# Proteins in a mitochondria-enriched fraction of uninfected primary human umbilical vein endothelial cells (rows 1–145 of 2902)

Primary human umbilical vein endothelial cells (HUVECs) were grown in endothelial growth medium and left uninfected as the reference for an Acinetobacter baumannii infection study. Cells were homogenised, nuclei and debris were removed at low speed, and a crude mitochondrial pellet was collected. Native protein complexes were solubilised with the mild detergent digitonin, separated by blue native gel electrophoresis, and the gel lanes were sliced and analysed by mass spectrometry, so abundances here are summed over native complexes of all sizes.

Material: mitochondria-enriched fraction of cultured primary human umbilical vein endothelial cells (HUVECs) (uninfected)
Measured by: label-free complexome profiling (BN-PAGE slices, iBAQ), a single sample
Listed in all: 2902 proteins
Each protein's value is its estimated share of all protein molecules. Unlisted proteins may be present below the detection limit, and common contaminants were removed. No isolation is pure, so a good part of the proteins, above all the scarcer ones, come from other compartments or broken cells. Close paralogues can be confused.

1. ACTG1 Actin, cytoplasmic 2 [P63261] — 54000 ppm, known location: cytoplasm and cytoskeleton
2. ANXA2/ANXA2P2 Annexin A2 [P07355] — 29000 ppm, known location: secreted and extracellular space
3. VIM Vimentin [P08670] — 26000 ppm, known location: cytoplasm and cytoskeleton
4. ATP5F1B ATP synthase F(1) complex subunit beta, mitochondrial [P06576] — 22000 ppm, known location: mitochondrion
5. CD59 CD59 glycoprotein [P13987] — 19000 ppm, known location: cell membrane and secreted
6. ATP5F1A ATP synthase F(1) complex subunit alpha, mitochondrial [P25705] — 19000 ppm, known location: mitochondrion and cell membrane
7. SLC25A5 ADP/ATP translocase 2 [P05141] — 15000 ppm, known location: mitochondrion and membrane
8. CD9 CD9 antigen [P21926] — 15000 ppm, known location: cell membrane and membrane
9. PDIA3 Protein disulfide-isomerase A3 [P30101] — 15000 ppm, known location: endoplasmic reticulum and melanosome
10. HSPD1 60 kDa heat shock protein, mitochondrial [P10809] — 14000 ppm, known location: mitochondrion
11. HSPE1 10 kDa heat shock protein, mitochondrial [P61604] — 13000 ppm, known location: mitochondrion
12. RPS27A/UBC Ubiquitin-ribosomal protein eS31 fusion protein [P62979] — 9300 ppm, known location: cytoplasm and nucleus
13. HSP90B1 Endoplasmin [P14625] — 9000 ppm, known location: endoplasmic reticulum and sarcoplasmic reticulum lumen
14. HSP90AB1 Heat shock protein HSP 90-beta [P08238] — 8800 ppm, known location: cytoplasm and melanosome
15. HSPA5 Endoplasmic reticulum chaperone BiP [P11021] — 8800 ppm, known location: endoplasmic reticulum and melanosome
16. SLC25A3 Solute carrier family 25 member 3 [Q00325] — 7500 ppm, known location: mitochondrion
17. PDIA6 Protein disulfide-isomerase A6 [Q15084] — 7300 ppm, known location: endoplasmic reticulum and cell membrane
18. ATP5PO ATP synthase peripheral stalk subunit OSCP, mitochondrial [P48047] — 6200 ppm, known location: mitochondrion
19. VDAC1 Non-selective voltage-gated ion channel VDAC1 [P21796] — 6200 ppm, known location: mitochondrion and cell membrane
20. ATP5F1D ATP synthase F(1) complex subunit delta, mitochondrial [P30049] — 5800 ppm, known location: mitochondrion
21. H2AC20/H2AC18/H2AC14/… Histone H2A type 2-C [Q16777] — 5700 ppm, known location: nucleus and chromosome
22. EEF1A1/EEF1A1P5 Elongation factor 1-alpha 1 [P68104] — 5400 ppm, known location: cytoplasm and nucleus
23. ATP5MK ATP synthase F(0) complex subunit k, mitochondrial [Q96IX5] — 5300 ppm, known location: mitochondrion
24. PHB1 Prohibitin 1 [P35232] — 4900 ppm, known location: mitochondrion and nucleus
25. ATP5F1C ATP synthase F(1) complex subunit gamma, mitochondrial [P36542] — 4800 ppm, known location: mitochondrion
26. HSPA8 Heat shock cognate 71 kDa protein [P11142] — 4600 ppm, known location: cytoplasm and melanosome
27. RPSA Small ribosomal subunit protein uS2 [P08865] — 4500 ppm, known location: cell membrane and cytoplasm
28. CALR Calreticulin [P27797] — 4500 ppm, known location: endoplasmic reticulum and cytoplasm
29. ANXA1 Annexin A1 [P04083] — 4400 ppm, known location: nucleus and cytoplasm
30. TXNDC5 Thioredoxin domain-containing protein 5 [Q8NBS9] — 4400 ppm, known location: endoplasmic reticulum
31. P4HB Protein disulfide-isomerase [P07237] — 4400 ppm, known location: endoplasmic reticulum and melanosome
32. VDAC2 Non-selective voltage-gated ion channel VDAC2 [P45880] — 4300 ppm, known location: mitochondrion and membrane
33. GAPDH Glyceraldehyde-3-phosphate dehydrogenase [P04406] — 4300 ppm, known location: cytoplasm and cytosol
34. MDH2 Malate dehydrogenase, mitochondrial [P40926] — 4200 ppm, known location: mitochondrion
35. H4C1 Histone H4 [P62805] — 4100 ppm, known location: nucleus and chromosome
36. ATP5MG ATP synthase F(0) complex subunit g, mitochondrial [O75964] — 4000 ppm, known location: mitochondrion
37. ATP5PD ATP synthase peripheral stalk subunit d, mitochondrial [O75947] — 3900 ppm, known location: mitochondrion
38. RPS3 Small ribosomal subunit protein uS3 [P23396] — 3900 ppm, known location: cytoplasm and nucleus
39. RPL22 Large ribosomal subunit protein eL22 [K7ERI7] — 3900 ppm
40. CKAP4 Cytoskeleton-associated protein 4 [Q07065] — 3800 ppm, known location: endoplasmic reticulum and cell membrane
41. MT-CO2 Cytochrome c oxidase subunit 2 [P00403] — 3800 ppm, known location: mitochondrion
42. CFL1 Cofilin-1 [P23528] — 3800 ppm, known location: nucleus and cytoplasm
43. H1-2 Histone H1.2 [P16403] — 3700 ppm, known location: nucleus and chromosome
44. GNAI2 Guanine nucleotide-binding protein G(i) subunit alpha-2 [P04899] — 3600 ppm, known location: cytoplasm and cytoskeleton
45. RPS18 Small ribosomal subunit protein uS13 [P62269] — 3600 ppm, known location: cytoplasm
46. S100A10 Protein S100-A10 [P60903] — 3500 ppm
47. HSPA9 Stress-70 protein, mitochondrial [P38646] — 3500 ppm, known location: mitochondrion and nucleus
48. PHB2 Prohibitin-2 [Q99623] — 3500 ppm, known location: mitochondrion and cytoplasm
49. H1-5 Histone H1.5 [P16401] — 3500 ppm, known location: nucleus and chromosome
50. ANXA5 Annexin A5 [P08758] — 3400 ppm
51. PPIA Peptidyl-prolyl cis-trans isomerase A [P62937] — 3400 ppm, known location: cytoplasm and secreted
52. ATP5PB ATP synthase peripheral stalk subunit b, mitochondrial [P24539] — 3300 ppm, known location: mitochondrion
53. TUBA1B Tubulin alpha-1B chain [P68363] — 3300 ppm, known location: cytoplasm and cytoskeleton
54. RPL35 Large ribosomal subunit protein uL29 [P42766] — 3200 ppm, known location: cytoplasm
55. COX6C Cytochrome c oxidase subunit 6C [P09669] — 3200 ppm, known location: mitochondrion
56. TUFM Elongation factor Tu, mitochondrial [P49411] — 3100 ppm, known location: mitochondrion
57. GNB1 Guanine nucleotide-binding protein G(I)/G(S)/G(T) subunit beta-1 [P62873] — 3100 ppm
58. PRXL2A Peroxiredoxin-like 2A [Q9BRX8] — 3000 ppm, known location: cytoplasm and secreted
59. DAD1 Dolichyl-diphosphooligosaccharide--protein glycosyltransferase subunit DAD1 [P61803] — 3000 ppm, known location: endoplasmic reticulum
60. RAB11B Ras-related protein Rab-11B [Q15907] — 3000 ppm, known location: recycling endosome membrane and cytoplasmic vesicle
61. PDIA4 Protein disulfide-isomerase A4 [P13667] — 3000 ppm, known location: endoplasmic reticulum and melanosome
62. PRDX1 Peroxiredoxin-1 [Q06830] — 2900 ppm, known location: cytoplasm and melanosome
63. RACK1 Small ribosomal subunit protein RACK1 [P63244] — 2900 ppm, known location: cell membrane and cytoplasm
64. CYB5B Cytochrome b5 type B [O43169] — 2800 ppm, known location: mitochondrion
65. RPS14 Small ribosomal subunit protein uS11 [P62263] — 2800 ppm, known location: cytoplasm and nucleus
66. RPS8 Small ribosomal subunit protein eS8 [P62241] — 2700 ppm, known location: cytoplasm and membrane
67. RPN2 Dolichyl-diphosphooligosaccharide--protein glycosyltransferase subunit 2 [P04844] — 2700 ppm, known location: endoplasmic reticulum
68. TSPO Translocator protein [P30536] — 2700 ppm, known location: mitochondrion
69. MCAM Cell surface glycoprotein MUC18 [P43121] — 2700 ppm, known location: membrane
70. YWHAE 14-3-3 protein epsilon [P62258] — 2700 ppm, known location: nucleus and cytoplasm
71. NPM1 Nucleophosmin [P06748] — 2700 ppm, known location: nucleus and nucleolus
72. BSG Basigin [P35613] — 2600 ppm, known location: melanosome and cell membrane
73. SEC61B Protein transport protein Sec61 subunit beta [P60468] — 2600 ppm, known location: endoplasmic reticulum
74. ITGB1 Integrin beta-1 [P05556] — 2600 ppm, known location: cell membrane and cell projection
75. RAB5C Ras-related protein Rab-5C [P51148] — 2600 ppm, known location: cell membrane and early endosome membrane
76. CS Citrate synthase, mitochondrial [O75390] — 2600 ppm, known location: mitochondrion
77. NCL Nucleolin [P19338] — 2500 ppm, known location: nucleus and nucleolus
78. RPS13 Small ribosomal subunit protein uS15 [P62277] — 2500 ppm, known location: cytoplasm and nucleus
79. HNRNPD Heterogeneous nuclear ribonucleoprotein D0 [Q14103] — 2500 ppm, known location: nucleus and cytoplasm
80. RAP1B/RAP1BL Ras-related protein Rap-1b [P61224] — 2500 ppm, known location: cell membrane and cytoplasm
81. RPS20 Small ribosomal subunit protein uS10 [P60866] — 2500 ppm, known location: cytoplasm
82. ARL6IP5 PRA1 family protein 3 [O75915] — 2500 ppm, known location: endoplasmic reticulum and cell membrane
83. RPN1 Dolichyl-diphosphooligosaccharide--protein glycosyltransferase subunit 1 [P04843] — 2400 ppm, known location: endoplasmic reticulum and melanosome
84. LGALS1 Galectin-1 [P09382] — 2400 ppm, known location: secreted and extracellular space
85. COX4I1 Cytochrome c oxidase subunit 4 isoform 1, mitochondrial [P13073] — 2300 ppm, known location: mitochondrion
86. RPL18 Large ribosomal subunit protein eL18 [Q07020] — 2300 ppm, known location: cytoplasm and cytosol
87. RPS19 Small ribosomal subunit protein eS19 [P39019] — 2300 ppm, known location: cytoplasm and nucleus
88. ATP5ME ATP synthase F(0) complex subunit e, mitochondrial [P56385] — 2300 ppm, known location: mitochondrion
89. HADHB Trifunctional enzyme subunit beta, mitochondrial [P55084] — 2300 ppm, known location: mitochondrion and endoplasmic reticulum
90. CAV1 Caveolin-1 [Q03135] — 2300 ppm, known location: Golgi and cell membrane
91. SDHA Succinate dehydrogenase [ubiquinone] flavoprotein subunit, mitochondrial [P31040] — 2200 ppm, known location: mitochondrion
92. RPS7 Small ribosomal subunit protein eS7 [P62081] — 2200 ppm, known location: cytoplasm and cytoskeleton
93. YWHAZ 14-3-3 protein zeta/delta [P63104] — 2200 ppm, known location: cytoplasm and melanosome
94. LDHB L-lactate dehydrogenase B chain [P07195] — 2200 ppm, known location: cytoplasm and mitochondrion
95. UQCRC2 Cytochrome b-c1 complex subunit 2, mitochondrial [P22695] — 2200 ppm, known location: mitochondrion
96. TUBB4B Tubulin beta-4B chain [P68371] — 2200 ppm, known location: cytoplasm and cytoskeleton
97. APMAP Adipocyte plasma membrane-associated protein [Q9HDC9] — 2200 ppm, known location: membrane
98. TMED10 Transmembrane emp24 domain-containing protein 10 [P49755] — 2100 ppm, known location: endoplasmic reticulum and Golgi
99. HMGB1 High mobility group protein B1 [P09429] — 2100 ppm, known location: nucleus and chromosome
100. ATP5F1EP2/ATP5F1E ATP synthase subunit epsilon-like protein, mitochondrial [Q5VTU8] — 2100 ppm, known location: mitochondrion
101. DLD Dihydrolipoyl dehydrogenase, mitochondrial [P09622] — 2100 ppm, known location: mitochondrion and nucleus
102. RALA Ras-related protein Ral-A [P11233] — 2100 ppm, known location: cell membrane and cleavage furrow
103. SHMT2 Serine hydroxymethyltransferase, mitochondrial [P34897] — 2100 ppm, known location: mitochondrion and cytoplasm
104. HSP90AA1 Heat shock protein HSP 90-alpha [P07900] — 2100 ppm, known location: nucleus and cytoplasm
105. SLC25A6 ADP/ATP translocase 3 [P12236] — 2000 ppm, known location: mitochondrion and membrane
106. HNRNPK Heterogeneous nuclear ribonucleoprotein K [P61978] — 2000 ppm, known location: cytoplasm and nucleus
107. LDHA L-lactate dehydrogenase A chain [P00338] — 1900 ppm, known location: cytoplasm
108. RPS9 Small ribosomal subunit protein uS4 [P46781] — 1900 ppm, known location: cytoplasm and nucleus
109. CANX Calnexin [P27824] — 1900 ppm, known location: endoplasmic reticulum and mitochondrion
110. EEF2 Elongation factor 2 [P13639] — 1900 ppm, known location: cytoplasm and nucleus
111. UQCRC1 Cytochrome b-c1 complex subunit 1, mitochondrial [P31930] — 1900 ppm, known location: mitochondrion
112. PRDX3 Thioredoxin-dependent peroxide reductase, mitochondrial [P30048] — 1900 ppm, known location: mitochondrion and cytoplasm
113. ETFB Electron transfer flavoprotein subunit beta [P38117] — 1900 ppm, known location: mitochondrion
114. RPL31 Large ribosomal subunit protein eL31 [P62899] — 1900 ppm, known location: cytoplasm
115. HADHA Trifunctional enzyme subunit alpha, mitochondrial [P40939] — 1900 ppm, known location: mitochondrion
116. CYB5R3 NADH-cytochrome b5 reductase 3 [P00387] — 1800 ppm, known location: endoplasmic reticulum and mitochondrion
117. PPIB Peptidyl-prolyl cis-trans isomerase B [P23284] — 1800 ppm, known location: virion and endoplasmic reticulum
118. HNRNPA2B1 Heterogeneous nuclear ribonucleoproteins A2/B1 [P22626] — 1800 ppm, known location: nucleus and nucleoplasm
119. SSBP1 Single-stranded DNA-binding protein, mitochondrial [Q04837] — 1800 ppm, known location: mitochondrion
120. RPL23A Large ribosomal subunit protein uL23 [P62750] — 1700 ppm, known location: cytoplasm and nucleus
121. RPS25 Small ribosomal subunit protein eS25 [P62851] — 1700 ppm, known location: cytoplasm
122. RPL8 Large ribosomal subunit protein uL2 [P62917] — 1700 ppm, known location: cytoplasm
123. ACAT1 Acetyl-CoA acetyltransferase, mitochondrial [P24752] — 1700 ppm, known location: mitochondrion
124. PKM Pyruvate kinase PKM [P14618] — 1700 ppm, known location: cytoplasm and nucleus
125. SFXN1 Sideroflexin-1 [Q9H9B4] — 1600 ppm, known location: mitochondrion
126. SERPINH1 Serpin H1 [P50454] — 1600 ppm, known location: endoplasmic reticulum
127. LRPPRC Leucine-rich PPR motif-containing protein, mitochondrial [P42704] — 1600 ppm, known location: mitochondrion and nucleus
128. TPM3 Tropomyosin 3 [A0A087WWU8] — 1600 ppm
129. ATP5MJ ATP synthase F(0) complex subunit j, mitochondrial [P56378] — 1600 ppm, known location: mitochondrion
130. RAB1B/RAB1C Ras-related protein Rab-1B [Q9H0U4] — 1600 ppm, known location: cytoplasm and membrane
131. UQCR10 Cytochrome b-c1 complex subunit 9 [Q9UDW1] — 1600 ppm, known location: mitochondrion
132. PECAM1 Platelet endothelial cell adhesion molecule [P16284] — 1600 ppm, known location: cell membrane and membrane raft
133. ANPEP Aminopeptidase N [P15144] — 1500 ppm, known location: cell membrane
134. UQCRQ Cytochrome b-c1 complex subunit 8 [O14949] — 1500 ppm, known location: mitochondrion
135. SET/SETSIP Protein SET [Q01105] — 1500 ppm, known location: cytoplasm and cytosol
136. RPS11 Small ribosomal subunit protein uS17 [P62280] — 1500 ppm, known location: cytoplasm and nucleus
137. HSPB1 Heat shock protein beta-1 [P04792] — 1500 ppm, known location: cytoplasm and nucleus
138. SFXN3 Sideroflexin-3 [Q9BWM7] — 1500 ppm, known location: mitochondrion
139. RPS24 Small ribosomal subunit protein eS24 [P62847] — 1500 ppm, known location: cytoplasm and nucleus
140. RPS4X Small ribosomal subunit protein eS4, X isoform [P62701] — 1500 ppm, known location: cytoplasm and nucleus
141. RPS3A Small ribosomal subunit protein eS1 [P61247] — 1500 ppm, known location: cytoplasm and nucleus
142. GANAB Neutral alpha-glucosidase AB [Q14697] — 1400 ppm, known location: endoplasmic reticulum and Golgi
143. RPS16 Small ribosomal subunit protein uS9 [P62249] — 1400 ppm, known location: cytoplasm and nucleus
144. ALDOA Fructose-bisphosphate aldolase A [P04075] — 1400 ppm, known location: cytoplasm and myofibril
145. ANXA6 Annexin A6 [P08133] — 1400 ppm, known location: cytoplasm and melanosome

ATP synthase subunits (ATP5F1A, ATP5F1B, OSCP, delta, gamma), the HSP60/HSP10 chaperonin, the ADP/ATP and phosphate carriers and VDAC1/2 rank near the top, as expected for mitochondria. Endoplasmic reticulum chaperones (BiP, endoplasmin, protein disulfide-isomerases, calreticulin), actin, vimentin, annexins and histones are also prominent, and actin, annexin A2 and vimentin outrank every mitochondrial protein. This is an enriched but crude fraction rather than pure mitochondria. Values are each protein's share of the sample's summed abundance, not absolute amounts.